Title: Ixodes ricinus A0A0K8RLN8, RNA helicase

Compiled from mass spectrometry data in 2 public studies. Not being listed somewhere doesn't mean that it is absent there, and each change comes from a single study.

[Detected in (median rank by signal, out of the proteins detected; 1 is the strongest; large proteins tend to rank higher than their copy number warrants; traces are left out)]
midgut [#140 of 940 (2 studies, 140 to 150)]

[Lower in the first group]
two days of feeding vs unfed, in midgut of Ixodes ricinus nymphs: 1.6-fold (n=3)
6 days after detachment vs unfed, in midgut of adult female Ixodes ricinus ticks: 1.6-fold (n=3)